## TPPP3 (Tubulin polymerization promoting protein family member 3), Felis catus

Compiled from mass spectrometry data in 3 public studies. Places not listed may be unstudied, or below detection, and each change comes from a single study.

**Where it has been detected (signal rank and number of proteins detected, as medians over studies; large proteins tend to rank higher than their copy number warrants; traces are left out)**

  adipose tissue  rank 220 of 350 (1 study)
  connective tissue  rank 520 of 1800 (1 study)
  skeletal muscle  rank 690 of 2100 (1 study)
  brain  rank 710 of 1300 (1 study)
  oocytes  rank 2200 of 3200 (1 study)